LOC123128329 – Dihydroorotate dehydrogenase domain-containing protein in Triticum aestivum

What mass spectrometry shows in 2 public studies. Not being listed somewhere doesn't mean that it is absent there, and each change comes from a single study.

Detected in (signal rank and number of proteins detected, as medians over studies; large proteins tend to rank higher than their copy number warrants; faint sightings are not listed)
leaf  rank 2300 of 4100 (1 study)
root  rank 3200 of 6100 (1 study)

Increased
leaves of hydroponically grown wheat seedlings (cultivar Leningradskaya 6); drought (20% PEG-6000, 8 days) vs control: 1.6x (n=3)